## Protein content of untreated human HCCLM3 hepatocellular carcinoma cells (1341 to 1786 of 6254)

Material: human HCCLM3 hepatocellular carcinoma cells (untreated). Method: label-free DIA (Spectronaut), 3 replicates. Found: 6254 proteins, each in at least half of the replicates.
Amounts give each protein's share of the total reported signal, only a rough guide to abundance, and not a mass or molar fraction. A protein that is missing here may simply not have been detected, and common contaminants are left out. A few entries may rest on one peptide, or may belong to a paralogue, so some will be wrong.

Gene	Protein id	Description	Amount (ppm)
TPM1	P09493	Tropomyosin alpha-1 chain	100
ATP6V1G1	O75348	V-type proton ATPase subunit G 1	100
HNRNPH2	P55795	Heterogeneous nuclear ribonucleoprotein H2	99
DYNC1LI1	Q9Y6G9	Cytoplasmic dynein 1 light intermediate chain 1	99
TUBAL3	A6NHL2	Tubulin alpha chain-like 3	99
LCLAT1	Q6UWP7	Lysocardiolipin acyltransferase 1	99
DRG1	Q9Y295	Developmentally-regulated GTP-binding protein 1	99
DSG2	Q14126	Desmoglein-2	98
NDUFS7	O75251	NADH dehydrogenase [ubiquinone] iron-sulfur protein 7, mitochondrial	98
PSMB7	Q99436	Proteasome subunit beta type-7	98
ATP1A3	P13637	Sodium/potassium-transporting ATPase subunit alpha-3	98
ATP13A1	Q9HD20	Endoplasmic reticulum transmembrane helix translocase	98
SBDS	Q9Y3A5	Ribosome maturation protein SBDS	98
DNMT1	P26358	DNA (cytosine-5)-methyltransferase 1	98
NIPSNAP1	Q9BPW8	Protein NipSnap homolog 1	98
FUBP3	Q96I24	Far upstream element-binding protein 3	98
NME2P1	O60361	Putative nucleoside diphosphate kinase	98
PRMT5	O14744	Protein arginine N-methyltransferase 5	98
TMEM65	Q6PI78	Transmembrane protein 65	97
UGT1A6	P19224	UDP-glucuronosyltransferase 1A6	97
DCBLD2	Q96PD2	Discoidin, CUB and LCCL domain-containing protein 2	97
MRPS23	Q9Y3D9	Small ribosomal subunit protein mS23	97
NAE1	Q13564	NEDD8-activating enzyme E1 regulatory subunit	97
PRPF4	O43172	U4/U6 small nuclear ribonucleoprotein Prp4	97
SEC23A	Q15436	Protein transport protein Sec23A	97
LSM12	Q3MHD2	Protein LSM12	97
CTTNBP2NL	Q9P2B4	CTTNBP2 N-terminal-like protein	97
EMC1	Q8N766	ER membrane protein complex subunit 1	97
VPS4B	O75351	Vacuolar protein sorting-associated protein 4B	97
NDUFV1	P49821	NADH dehydrogenase [ubiquinone] flavoprotein 1, mitochondrial	97
HS2ST1	Q7LGA3	Heparan sulfate 2-O-sulfotransferase 1	96
CIRBP	Q14011	Cold-inducible RNA-binding protein	96
DDX6	P26196	Probable ATP-dependent RNA helicase DDX6	96
RAB3A	P20336	Ras-related protein Rab-3A	96
VAMP3	Q15836	Vesicle-associated membrane protein 3	96
DENR	O43583	Density-regulated protein	96
PDS5A	Q29RF7	Sister chromatid cohesion protein PDS5 homolog A	96
TCEA1	P23193	Transcription elongation factor A protein 1	96
NDUFA13	Q9P0J0	NADH dehydrogenase [ubiquinone] 1 alpha subcomplex subunit 13	96
USP10	Q14694	Ubiquitin carboxyl-terminal hydrolase 10	96
ABHD11	Q8NFV4	sn-1-specific diacylglycerol lipase ABHD11	96
TMEM97	Q5BJF2	Sigma intracellular receptor 2	96
TBL1XR1	Q9BZK7	F-box-like/WD repeat-containing protein TBL1XR1	96
ENO2	P09104	Gamma-enolase	96
THOC3	Q96J01	THO complex subunit 3	96
NAA50	Q9GZZ1	N-alpha-acetyltransferase 50	96
CHD1L	Q86WJ1	Chromodomain-helicase-DNA-binding protein 1-like	95
RAB35	Q15286	Ras-related protein Rab-35	95
MTA3	Q9BTC8	Metastasis-associated protein MTA3	95
NT5E	P21589	5'-nucleotidase	95
GCSH	P23434	Glycine cleavage system H protein, mitochondrial	95
NDUFB4	O95168	NADH dehydrogenase [ubiquinone] 1 beta subcomplex subunit 4	95
GOLGA2	Q08379	Golgin subfamily A member 2	95
PML	P29590	Protein PML	95
FPR1	P21462	fMet-Leu-Phe receptor	94
GLA	P06280	Alpha-galactosidase A	94
TIMP1	P01033	Metalloproteinase inhibitor 1	94
NDUFS8	O00217	NADH dehydrogenase [ubiquinone] iron-sulfur protein 8, mitochondrial	94
SRP54	P61011	Signal recognition particle subunit SRP54	94
PTTG1IP	P53801	Pituitary tumor-transforming gene 1 protein-interacting protein	94
YWHAH	Q04917	14-3-3 protein eta	94
DCTPP1	Q9H773	dCTP pyrophosphatase 1	94
NUDCD1	Q96RS6	NudC domain-containing protein 1	94
NUP58	Q9BVL2	Nucleoporin p58/p45	93
LRRC47	Q8N1G4	Leucine-rich repeat-containing protein 47	93
GNB1	P62873	Guanine nucleotide-binding protein G(I)/G(S)/G(T) subunit beta-1	93
COL6A1	P12109	Collagen alpha-1(VI) chain	93
ERLIN1	O75477	Erlin-1	93
TXNDC17	Q9BRA2	Thioredoxin domain-containing protein 17	93
ATP6V1A	P38606	V-type proton ATPase catalytic subunit A	93
SYT1	P21579	Synaptotagmin-1	93
SLC6A6	P31641	Sodium- and chloride-dependent taurine transporter	93
CD9	P21926	CD9 antigen	92
RRS1	Q15050	Ribosome biogenesis regulatory protein homolog	92
ME2	P23368	NAD-dependent malic enzyme, mitochondrial	92
SF3A3	Q12874	Splicing factor 3A subunit 3	92
GLO1	Q04760	Lactoylglutathione lyase	92
NRCAM	Q92823	Neuronal cell adhesion molecule	92
LUC7L2	Q9Y383	Putative RNA-binding protein Luc7-like 2	92
NCLN	Q969V3	BOS complex subunit NCLN	92
JUP	P14923	Junction plakoglobin	92
PUF60	Q9UHX1	Poly(U)-binding-splicing factor PUF60	92
RPL10	P27635	Large ribosomal subunit protein uL16	91
SLC25A4	P12235	ADP/ATP translocase 1	91
UGT1A7	Q9HAW7	UDP-glucuronosyltransferase 1A7	91
EXOSC4	Q9NPD3	Exosome complex component RRP41	91
LIN7C	Q9NUP9	Protein lin-7 homolog C	91
WDR36	Q8NI36	WD repeat-containing protein 36	91
TMBIM1	Q969X1	Protein lifeguard 3	91
TNPO3	Q9Y5L0	Transportin-3	91
RAB6A	P20340	Ras-related protein Rab-6A	91
ARHGEF28	Q8N1W1	Rho guanine nucleotide exchange factor 28	91
PPP4C	P60510	Serine/threonine-protein phosphatase 4 catalytic subunit	91
PSMD14	O00487	26S proteasome non-ATPase regulatory subunit 14	91
RAB3GAP2	Q9H2M9	Rab3 GTPase-activating protein non-catalytic subunit	91
RAP2C	Q9Y3L5	Ras-related protein Rap-2c	91
OAS3	Q9Y6K5	2'-5'-oligoadenylate synthase 3	91
SMARCC1	Q92922	SWI/SNF complex subunit SMARCC1	90
TTLL12	Q14166	Tubulin--tyrosine ligase-like protein 12	90
LRRC41	Q15345	Leucine-rich repeat-containing protein 41	90
GSPT1	P15170	Eukaryotic peptide chain release factor GTP-binding subunit ERF3A	90
ABCC1	P33527	Multidrug resistance-associated protein 1	90
ACAD9	Q9H845	Complex I assembly factor ACAD9, mitochondrial	90
EIF3G	O75821	Eukaryotic translation initiation factor 3 subunit G	90
ADAM9	Q13443	Disintegrin and metalloproteinase domain-containing protein 9	90
PCYT2	Q99447	Ethanolamine-phosphate cytidylyltransferase	90
PDE12	Q6L8Q7	2',5'-phosphodiesterase 12	90
NUDT19	A8MXV4	Acyl-coenzyme A diphosphatase NUDT19	89
LPCAT3	Q6P1A2	Lysophospholipid acyltransferase 5	89
KPNA1	P52294	Importin subunit alpha-5	89
PDAP1	Q13442	28 kDa heat- and acid-stable phosphoprotein	89
OPA1	O60313	Dynamin-like GTPase OPA1, mitochondrial	89
CTNNA2	P26232	Catenin alpha-2	89
CELF1	Q92879	CUGBP Elav-like family member 1	89
PRKAR1A	P10644	cAMP-dependent protein kinase type I-alpha regulatory subunit	89
TMEM104	Q8NE00	Transmembrane protein 104	89
UBE2D3/UBE2D2	P61077	Ubiquitin-conjugating enzyme E2 D3	89
POP1	Q99575	Ribonucleases P/MRP protein subunit POP1	89
TARDBP	Q13148	TAR DNA-binding protein 43	89
PKLR	P30613	Pyruvate kinase PKLR	89
STIM1	Q13586	Stromal interaction molecule 1	88
AHCYL1	O43865	S-adenosylhomocysteine hydrolase-like protein 1	88
SMU1	Q2TAY7	WD40 repeat-containing protein SMU1	88
DST	Q03001	Dystonin	88
EIF2B5	Q13144	Translation initiation factor eIF2B subunit epsilon	88
C8orf33	Q9H7E9	UPF0488 protein C8orf33	88
EML4	Q9HC35	Echinoderm microtubule-associated protein-like 4	88
ATL3	Q6DD88	Atlastin-3	88
RPRD1B	Q9NQG5	Regulation of nuclear pre-mRNA domain-containing protein 1B	88
ABCD3	P28288	ATP-binding cassette sub-family D member 3	88
GTPBP4	Q9BZE4	GTP-binding protein 4	87
ADAM10	O14672	Disintegrin and metalloproteinase domain-containing protein 10	87
CPSF6	Q16630	Cleavage and polyadenylation specificity factor subunit 6	87
ATRIP	Q8WXE1	ATR-interacting protein	87
AKR1C2	P52895	Aldo-keto reductase family 1 member C2	87
LGALS3	P17931	Galectin-3	87
TBRG4	Q969Z0	FAST kinase domain-containing protein 4	87
AIP	O00170	AH receptor-interacting protein	87
MOB2	Q70IA6	MOB kinase activator 2	87
POLE3	Q9NRF9	DNA polymerase epsilon subunit 3	87
SRP72	O76094	Signal recognition particle subunit SRP72	87
KDELR1	P24390	ER lumen protein-retaining receptor 1	86
CD47	Q08722	Leukocyte surface antigen CD47	86
SEPTIN10	Q9P0V9	Septin-10	86
PRPSAP2	O60256	Phosphoribosyl pyrophosphate synthase-associated protein 2	86
EXOC4	Q96A65	Exocyst complex component 4	86
HKDC1	Q2TB90	Hexokinase HKDC1	86
PSME2	Q9UL46	Proteasome activator complex subunit 2	86
FMR1	Q06787	Fragile X messenger ribonucleoprotein 1	86
CIP2A	Q8TCG1	Protein CIP2A	86
FABP5	Q01469	Fatty acid-binding protein 5	86
VPS26A	O75436	Vacuolar protein sorting-associated protein 26A	86
COPE	O14579	Coatomer subunit epsilon	85
TMCO3	Q6UWJ1	Transmembrane and coiled-coil domain-containing protein 3	85
RDH13	Q8NBN7	Retinol dehydrogenase 13	85
SART3	Q15020	Spliceosome associated factor 3, U4/U6 recycling protein	85
RRP12	Q5JTH9	RRP12-like protein	85
ATP1B3	P54709	Sodium/potassium-transporting ATPase subunit beta-3	85
LRRK2	Q5S007	Leucine-rich repeat serine/threonine-protein kinase 2	85
LANCL2	Q9NS86	LanC-like protein 2	85
ASAH1	Q13510	Acid ceramidase	85
NNT	Q13423	NAD(P) transhydrogenase, mitochondrial	85
RRP9	O43818	U3 small nucleolar RNA-interacting protein 2	85
HSDL2	Q6YN16	Hydroxysteroid dehydrogenase-like protein 2	85
MYG1	Q9HB07	MYG1 exonuclease	85
HINT2	Q9BX68	Adenosine 5'-monophosphoramidase HINT2	84
LUC7L3	O95232	Luc7-like protein 3	84
DIAPH1	O60610	Protein diaphanous homolog 1	84
NPLOC4	Q8TAT6	Nuclear protein localization protein 4 homolog	84
MYDGF	Q969H8	Myeloid-derived growth factor	84
RBBP7	Q16576	Histone-binding protein RBBP7	84
KLC1	Q07866	Kinesin light chain 1	84
NHERF1	O14745	Na(+)/H(+) exchange regulatory cofactor NHE-RF1	84
ATAD3A	Q9NVI7	ATPase family AAA domain-containing protein 3A	84
U2SURP	O15042	U2 snRNP-associated SURP motif-containing protein	84
PFDN2	Q9UHV9	Prefoldin subunit 2	83
KPNA6	O60684	Importin subunit alpha-7	83
CEPT1	Q9Y6K0	Choline/ethanolaminephosphotransferase 1	83
PPIL1	Q9Y3C6	Peptidyl-prolyl cis-trans isomerase-like 1	83
TPX2	Q9ULW0	Targeting protein for Xklp2	83
KIF5B	P33176	Kinesin-1 heavy chain	83
GTF3C5	Q9Y5Q8	General transcription factor 3C polypeptide 5	83
HDGFL2	Q7Z4V5	Hepatoma-derived growth factor-related protein 2	83
DNPEP	Q9ULA0	Aspartyl aminopeptidase	83
SNX27	Q96L92	Sorting nexin-27	83
ABCD1	P33897	ATP-binding cassette sub-family D member 1	83
CLPX	O76031	ATP-dependent clpX-like chaperone, mitochondrial	83
IVD	P26440	Isovaleryl-CoA dehydrogenase, mitochondrial	83
ABCF1	Q8NE71	ATP-binding cassette sub-family F member 1	83
CLNS1A	P54105	Methylosome subunit pICln	83
MAP2K2	P36507	Dual specificity mitogen-activated protein kinase kinase 2	83
CAMK2B	Q13554	Calcium/calmodulin-dependent protein kinase type II subunit beta	82
SRSF11	Q05519	Serine/arginine-rich splicing factor 11	82
ERP44	Q9BS26	Endoplasmic reticulum resident protein 44	82
CRNKL1	Q9BZJ0	Crooked neck-like protein 1	82
FKBP9	O95302	Peptidyl-prolyl cis-trans isomerase FKBP9	82
ATP5PD	O75947	ATP synthase peripheral stalk subunit d, mitochondrial	82
SNRPC	P09234	U1 small nuclear ribonucleoprotein C	82
SMC2	O95347	Structural maintenance of chromosomes protein 2	82
WDR5	P61964	WD repeat-containing protein 5	82
SMC1A	Q14683	Structural maintenance of chromosomes protein 1A	82
POLR2L	P62875	DNA-directed RNA polymerases I, II, and III subunit RPABC5	82
NUCB1	Q02818	Nucleobindin-1	82
INF2	Q27J81	Inverted formin-2	82
FAHD1	Q6P587	Oxaloacetate tautomerase FAHD1, mitochondrial	81
PDCD10	Q9BUL8	Programmed cell death protein 10	81
PAK2	Q13177	Serine/threonine-protein kinase PAK 2	81
ETFDH	Q16134	Electron transfer flavoprotein-ubiquinone oxidoreductase, mitochondrial	81
LRP1	Q07954	Prolow-density lipoprotein receptor-related protein 1	81
NUMA1	Q14980	Nuclear mitotic apparatus protein 1	81
PFDN4	Q9NQP4	Prefoldin subunit 4	81
NOMO2	Q5JPE7	BOS complex subunit NOMO2	81
MFSD1	Q9H3U5	Lysosomal dipeptide transporter MFSD1	81
PICALM	Q13492	Phosphatidylinositol-binding clathrin assembly protein	81
RAB32	Q13637	Ras-related protein Rab-32	81
EIF2A	Q9BY44	Eukaryotic translation initiation factor 2A	81
CTBP1	Q13363	C-terminal-binding protein 1	81
RCC2	Q9P258	Protein RCC2	81
SLK	Q9H2G2	STE20-like serine/threonine-protein kinase	81
NDUFA10	O95299	NADH dehydrogenase [ubiquinone] 1 alpha subcomplex subunit 10, mitochondrial	80
HSD17B11	Q8NBQ5	Estradiol 17-beta-dehydrogenase 11	80
GALE	Q14376	UDP-glucose 4-epimerase	80
CUL3	Q13618	Cullin-3	80
NDUFB10	O96000	NADH dehydrogenase [ubiquinone] 1 beta subcomplex subunit 10	80
SDSL	Q96GA7	Serine dehydratase-like	80
EXOSC3	Q9NQT5	Exosome complex component RRP40	80
TMEM70	Q9BUB7	Transmembrane protein 70, mitochondrial	80
JTB	O76095	Protein JTB	80
SPAG9	O60271	C-Jun-amino-terminal kinase-interacting protein 4	80
UQCR10	Q9UDW1	Cytochrome b-c1 complex subunit 9	80
IMPA1	P29218	Inositol monophosphatase 1	80
MANF	P55145	Mesencephalic astrocyte-derived neurotrophic factor	80
NUP62	P37198	Nuclear pore glycoprotein p62	79
BOP1	Q14137	Ribosome biogenesis protein BOP1	79
PRKG1	Q13976	cGMP-dependent protein kinase 1	79
MRPL22	Q9NWU5	Large ribosomal subunit protein uL22m	79
APOL2	Q9BQE5	Apolipoprotein L2	79
TBCD	Q9BTW9	Tubulin-specific chaperone D	79
THRAP3	Q9Y2W1	Thyroid hormone receptor-associated protein 3	79
RPA1	P27694	Replication protein A 70 kDa DNA-binding subunit	79
LSM2	Q9Y333	U6 snRNA-associated Sm-like protein LSm2	79
CHMP2A	O43633	Charged multivesicular body protein 2a	79
BPNT2	Q9NX62	Golgi-resident adenosine 3',5'-bisphosphate 3'-phosphatase	79
QTRT1	Q9BXR0	Queuine tRNA-ribosyltransferase catalytic subunit 1	79
SELENBP1	Q13228	Methanethiol oxidase	79
PREB	Q9HCU5	Guanine nucleotide-exchange factor SEC12	78
DNAAF5	Q86Y56	Dynein axonemal assembly factor 5	78
DNAJB11	Q9UBS4	DnaJ homolog subfamily B member 11	78
YARS2	Q9Y2Z4	Tyrosine--tRNA ligase, mitochondrial	78
ABHD10	Q9NUJ1	Palmitoyl-protein thioesterase ABHD10, mitochondrial	78
SF3B4	Q15427	Splicing factor 3B subunit 4	78
RPA2	P15927	Replication protein A 32 kDa subunit	78
CSTF3	Q12996	Cleavage stimulation factor subunit 3	78
SCP2	P22307	Sterol carrier protein 2	78
PMM2	O15305	Phosphomannomutase 2	78
SGTA	O43765	Small glutamine-rich tetratricopeptide repeat-containing protein alpha	78
PSMA2	P25787	Proteasome subunit alpha type-2	78
DBN1	Q16643	Drebrin	78
AP1M1	Q9BXS5	AP-1 complex subunit mu-1	78
PSMD10	O75832	26S proteasome non-ATPase regulatory subunit 10	78
ACAA1	P09110	3-ketoacyl-CoA thiolase, peroxisomal	78
ACBD3	Q9H3P7	Golgi resident protein GCP60	78
SCAMP4	Q969E2	Secretory carrier-associated membrane protein 4	78
MB21D2	Q8IYB1	Nucleotidyltransferase MB21D2	77
LPCAT1	Q8NF37	Lysophosphatidylcholine acyltransferase 1	77
ARHGEF2	Q92974	Rho guanine nucleotide exchange factor 2	77
LYPLAL1	Q5VWZ2	Lysophospholipase-like protein 1	77
CSTB	P04080	Cystatin-B	77
ABR	Q12979	Active breakpoint cluster region-related protein	77
LTBP1	Q14766	Latent-transforming growth factor beta-binding protein 1	77
SNCG	O76070	Gamma-synuclein	77
CISD1	Q9NZ45	CDGSH iron-sulfur domain-containing protein 1	77
AIMP2	Q13155	Aminoacyl tRNA synthase complex-interacting multifunctional protein 2	77
XPNPEP1	Q9NQW7	Xaa-Pro aminopeptidase 1	77
MOB1B	Q7L9L4	MOB kinase activator 1B	76
PDXK	O00764	Pyridoxal kinase	76
CUTA	O60888	Protein CutA	76
MAT2B	Q9NZL9	Methionine adenosyltransferase 2 subunit beta	76
PFDN5	Q99471	Prefoldin subunit 5	76
GPD1L	Q8N335	Glycerol-3-phosphate dehydrogenase 1-like protein	76
COPS8	Q99627	COP9 signalosome complex subunit 8	76
SEH1L	Q96EE3	Nucleoporin SEH1	76
IMP3	Q9NV31	U3 small nucleolar ribonucleoprotein protein IMP3	76
RFC4	P35249	Replication factor C subunit 4	76
COX20	Q5RI15	Cytochrome c oxidase assembly protein COX20, mitochondrial	76
PSMB2	P49721	Proteasome subunit beta type-2	75
THOC6	Q86W42	THO complex subunit 6	75
P4HA1	P13674	Prolyl 4-hydroxylase subunit alpha-1	75
MRPL24	Q96A35	Large ribosomal subunit protein uL24m	75
CDH2	P19022	Cadherin-2	75
MAOB	P27338	Amine oxidase [flavin-containing] B	75
PTDSS1	P48651	Phosphatidylserine synthase 1	75
SUMF2	Q8NBJ7	Inactive C-alpha-formylglycine-generating enzyme 2	75
MRGBP	Q9NV56	MRG/MORF4L-binding protein	75
BTF3	P20290	Transcription factor BTF3	75
ATP6V1B2	P21281	V-type proton ATPase subunit B, brain isoform	75
CLUH	O75153	Clustered mitochondria protein homolog	75
ARFGEF2	Q9Y6D5	Brefeldin A-inhibited guanine nucleotide-exchange protein 2	75
NECTIN2	Q92692	Nectin-2	75
NUP155	O75694	Nuclear pore complex protein Nup155	75
PIGK	Q92643	GPI-anchor transamidase	75
GNL3	Q9BVP2	Guanine nucleotide-binding protein-like 3	75
MRTO4	Q9UKD2	mRNA turnover protein 4 homolog	74
SMARCA4	P51532	SWI/SNF-related matrix-associated actin-dependent regulator of chromatin subfamily A member 4	74
S100A13	Q99584	Protein S100-A13	74
EPB41L1	Q9H4G0	Band 4.1-like protein 1	74
AP2M1	Q96CW1	AP-2 complex subunit mu	74
CUL4B	Q13620	Cullin-4B	74
CHORDC1	Q9UHD1	Cysteine and histidine-rich domain-containing protein 1	74
CXorf38	Q8TB03	Uncharacterized protein CXorf38	74
SLC16A3	O15427	Monocarboxylate transporter 4	74
CMTM3	Q96MX0	CKLF-like MARVEL transmembrane domain-containing protein 3	74
PES1	O00541	Pescadillo homolog	74
MRPS22	P82650	Small ribosomal subunit protein mS22	74
RHOB	P62745	Rho-related GTP-binding protein RhoB	74
WARS1	P23381	Tryptophan--tRNA ligase, cytoplasmic	74
MYL1/MYL3	P05976	Myosin light chain 1/3, skeletal muscle isoform	73
FREM1	Q5H8C1	FRAS1-related extracellular matrix protein 1	73
P4HA2	O15460	Prolyl 4-hydroxylase subunit alpha-2	73
GAA	P10253	Lysosomal alpha-glucosidase	73
RAD23B	P54727	UV excision repair protein RAD23 homolog B	73
SF1	Q15637	Splicing factor 1	73
PGM2	Q96G03	Phosphopentomutase	73
ARHGAP1	Q07960	Rho GTPase-activating protein 1	73
ALDH6A1	Q02252	Methylmalonate-semialdehyde/malonate-semialdehyde dehydrogenase [acylating], mitochondrial	73
GALNT1	Q10472	Polypeptide N-acetylgalactosaminyltransferase 1	73
TBCK	Q8TEA7	TBC domain-containing protein kinase-like protein	73
IPO4	Q8TEX9	Importin-4	73
SRP19	P09132	Signal recognition particle 19 kDa protein	73
SNX5	Q9Y5X3	Sorting nexin-5	73
ZNF148	Q9UQR1	Zinc finger protein 148	73
TMEM11	P17152	Transmembrane protein 11, mitochondrial	73
NUP98	P52948	Nuclear pore complex protein Nup98-Nup96	73
GNG10	P50151	Guanine nucleotide-binding protein G(I)/G(S)/G(O) subunit gamma-10	73
ATP2C1	P98194	Calcium-transporting ATPase type 2C member 1	73
SEC23IP	Q9Y6Y8	SEC23-interacting protein	73
SWAP70	Q9UH65	Switch-associated protein 70	73
SH3GLB1	Q9Y371	Endophilin-B1	73
HP1BP3	Q5SSJ5	Heterochromatin protein 1-binding protein 3	73
SCARB1	Q8WTV0	Scavenger receptor class B member 1	73
RRM1	P23921	Ribonucleoside-diphosphate reductase large subunit	72
PVR	P15151	Poliovirus receptor	72
PSMB6	P28072	Proteasome subunit beta type-6	72
MRPS11	P82912	Small ribosomal subunit protein uS11m	72
PCYOX1	Q9UHG3	Prenylcysteine oxidase 1	72
HEATR3	Q7Z4Q2	HEAT repeat-containing protein 3	72
EXOSC8	Q96B26	Exosome complex component RRP43	72
EIF2B1	Q14232	Translation initiation factor eIF2B subunit alpha	72
ZGPAT	Q8N5A5	Zinc finger CCCH-type with G patch domain-containing protein	72
POLD1	P28340	DNA polymerase delta catalytic subunit	72
RBM15	Q96T37	RNA-binding protein 15	72
CNBP	P62633	CCHC-type zinc finger nucleic acid binding protein	72
HMGCL	P35914	Hydroxymethylglutaryl-CoA lyase, mitochondrial	72
ATP6V0D1	P61421	V-type proton ATPase subunit d 1	72
VAMP2	P63027	Vesicle-associated membrane protein 2	72
PPME1	Q9Y570	Protein phosphatase methylesterase 1	72
SUCLA2	Q9P2R7	Succinate--CoA ligase [ADP-forming] subunit beta, mitochondrial	72
ARMCX3	Q9UH62	Armadillo repeat-containing X-linked protein 3	72
PSMD9	O00233	26S proteasome non-ATPase regulatory subunit 9	71
ERGIC1	Q969X5	Endoplasmic reticulum-Golgi intermediate compartment protein 1	71
TM9SF4	Q92544	Transmembrane 9 superfamily member 4	71
USP7	Q93009	Ubiquitin carboxyl-terminal hydrolase 7	71
DECR2	Q9NUI1	Peroxisomal 2,4-dienoyl-CoA reductase [(3E)-enoyl-CoA-producing]	71
SDHC	Q99643	Succinate dehydrogenase cytochrome b560 subunit, mitochondrial	71
ZW10	O43264	Centromere/kinetochore protein zw10 homolog	71
AKR1A1	P14550	Aldo-keto reductase family 1 member A1	71
DCPS	Q96C86	m7GpppX diphosphatase	71
EXOSC6	Q5RKV6	Exosome complex component MTR3	71
MAGT1	Q9H0U3	Dolichyl-diphosphooligosaccharide--protein glycosyltransferase subunit MAGT1	71
SLC12A2	P55011	Solute carrier family 12 member 2	71
EMC4	Q5J8M3	ER membrane protein complex subunit 4	71
NFU1	Q9UMS0	NFU1 iron-sulfur cluster scaffold homolog, mitochondrial	71
TIMM8A	O60220	Mitochondrial import inner membrane translocase subunit Tim8 A	71
BUD31	P41223	Protein BUD31 homolog	71
EIF2AK2	P19525	Interferon-induced, double-stranded RNA-activated protein kinase	70
CCDC6	Q16204	Coiled-coil domain-containing protein 6	70
SH3GL1	Q99961	Endophilin-A2	70
GNPDA1	P46926	Glucosamine-6-phosphate deaminase 1	70
IRGQ	Q8WZA9	Immunity-related GTPase family Q protein	70
PITPNA	Q00169	Phosphatidylinositol transfer protein alpha isoform	70
ARL1	P40616	ADP-ribosylation factor-like protein 1	70
ZMYND8	Q9ULU4	MYND-type zinc finger-containing chromatin reader ZMYND8	70
RNMT	O43148	mRNA cap guanine-N(7) methyltransferase	70
AIMP1	Q12904	Aminoacyl tRNA synthase complex-interacting multifunctional protein 1	70
FLOT1	O75955	Flotillin-1	70
IGBP1	P78318	Immunoglobulin-binding protein 1	70
SH3BGRL3	Q9H299	SH3 domain-binding glutamic acid-rich-like protein 3	70
UBQLN2	Q9UHD9	Ubiquilin-2	70
ASNS	P08243	Asparagine synthetase [glutamine-hydrolyzing]	70
DNAJC19	Q96DA6	Mitochondrial import inner membrane translocase subunit TIM14	70
RUFY1	Q96T51	RUN and FYVE domain-containing protein 1	70
PFKL	P17858	ATP-dependent 6-phosphofructokinase, liver type	70
SKIC8	Q9GZS3	Superkiller complex protein 8	70
S100A16	Q96FQ6	Protein S100-A16	70
GBA1	P04062	Lysosomal acid glucosylceramidase	69
VPS45	Q9NRW7	Vacuolar protein sorting-associated protein 45	69
SLC44A1	Q8WWI5	Choline transporter-like protein 1	69
BCAP31	P51572	B-cell receptor-associated protein 31	69
IDH3G	P51553	Isocitrate dehydrogenase [NAD] subunit gamma, mitochondrial	69
AACS	Q86V21	Acetoacetyl-CoA synthetase	69
G3BP2	Q9UN86	Ras GTPase-activating protein-binding protein 2	69
SCD	O00767	Stearoyl-CoA desaturase	69
CWC22	Q9HCG8	Pre-mRNA-splicing factor CWC22 homolog	69
CDC5L	Q99459	Cell division cycle 5-like protein	69
UBE2Q1	Q7Z7E8	Ubiquitin-conjugating enzyme E2 Q1	69
ARHGAP17	Q68EM7	Rho GTPase-activating protein 17	69
GYS1	P13807	Glycogen [starch] synthase, muscle	69
DPY30	Q9C005	Protein dpy-30 homolog	69
NOP56	O00567	Nucleolar protein 56	69
AGTRAP	Q6RW13	Type-1 angiotensin II receptor-associated protein	69
POFUT1	Q9H488	GDP-fucose protein O-fucosyltransferase 1	69
MRPS9	P82933	Small ribosomal subunit protein uS9m	69
ATP5MJ	P56378	ATP synthase F(0) complex subunit j, mitochondrial	69
CRTAP	O75718	Cartilage-associated protein	69
TRPV2	Q9Y5S1	Transient receptor potential cation channel subfamily V member 2	69
DPY19L1	Q2PZI1	Protein C-mannosyl-transferase DPY19L1	69
POLDIP2	Q9Y2S7	Polymerase delta-interacting protein 2	69
MRPL18	Q9H0U6	Large ribosomal subunit protein uL18m	69
SLTM	Q9NWH9	SAFB-like transcription modulator	68
PLOD1	Q02809	Procollagen-lysine,2-oxoglutarate 5-dioxygenase 1	68
CDHR2	Q9BYE9	Cadherin-related family member 2	68
MT-CYB	P00156	Cytochrome b	68
EXOC7	Q9UPT5	Exocyst complex component 7	68
SH3BGRL	O75368	Adapter SH3BGRL	68
RPS6KA3	P51812	Ribosomal protein S6 kinase alpha-3	68
CASP8	Q14790	Caspase-8	68
MTX1	Q13505	Metaxin-1	68
PRRC1	Q96M27	Protein PRRC1	68
UTP4	Q969X6	U3 small nucleolar RNA-associated protein 4 homolog	68
PBK	Q96KB5	Lymphokine-activated killer T-cell-originated protein kinase	68
SEC22B	O75396	Vesicle-trafficking protein SEC22b	68
FKBP3	Q00688	Peptidyl-prolyl cis-trans isomerase FKBP3	68
C4A/C4B	P0C0L4	Complement C4-A	68
MRPS27	Q92552	Small ribosomal subunit protein mS27	68
OTUD6B	Q8N6M0	Deubiquitinase OTUD6B	68
SMARCC2	Q8TAQ2	SWI/SNF complex subunit SMARCC2	67
EIF4E2	O60573	Eukaryotic translation initiation factor 4E type 2	67
SF3B5	Q9BWJ5	Splicing factor 3B subunit 5	67
PLCH1	Q4KWH8	1-phosphatidylinositol 4,5-bisphosphate phosphodiesterase eta-1	67
DBI	P07108	Acyl-CoA-binding protein	67
IMPDH1	P20839	Inosine-5'-monophosphate dehydrogenase 1	67
CENPV	Q7Z7K6	Centromere protein V	67
SNRNP40	Q96DI7	U5 small nuclear ribonucleoprotein 40 kDa protein	67
CEP85L	Q5SZL2	Centrosomal protein of 85 kDa-like	67
HLA-H	P01893	Putative HLA class I histocompatibility antigen, alpha chain H	67
RAD21	O60216	Double-strand-break repair protein rad21 homolog	67